Title: Escherichia coli cueO (Multicopper oxidase CueO)

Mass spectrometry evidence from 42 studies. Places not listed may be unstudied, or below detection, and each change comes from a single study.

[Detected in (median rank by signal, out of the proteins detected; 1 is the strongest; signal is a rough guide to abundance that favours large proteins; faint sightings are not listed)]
• cultured cells | rank 930 of 1900 (34 studies, middle half 670 to 1100)
• cultured cells (Escherichia coli with Escherichia virus T7) | rank 1200 of 2700 (1 study)
• biofilm | rank 1200 of 2100 (2 studies, 980 to 1400)
• cultured cells (Escherichia coli with Escherichia phage hildybeyeler) | rank 1500 of 2400 (1 study)

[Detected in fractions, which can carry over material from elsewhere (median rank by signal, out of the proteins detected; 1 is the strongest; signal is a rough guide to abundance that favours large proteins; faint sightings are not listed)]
• cultured cells, insoluble fraction | rank 450 of 2100 (1 study)
• cultured cells, soluble fraction | rank 540 of 2100 (1 study)

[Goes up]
• Escherichia coli K-12 MG1655 cells grown in MOPS glucose minimal medium | aerobic vs anaerobic growth, wild type | quantified only in WT aerobic (n=3)

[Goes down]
• Escherichia coli K12 cells recovered from titanium discs after 24 h | nanopillar surface NW-850-5 vs smooth titanium control surface | 1.7× (n=3)
• Escherichia coli K-12 cells growing in LB | 90 min outgrowth vs stationary phase (0 min) | 3.6× (n=2)
• soluble fraction of E. coli delta metC cells grown in minimal medium to stationary phase | Resc4 expression vs natural metC expression | 2× (n=3)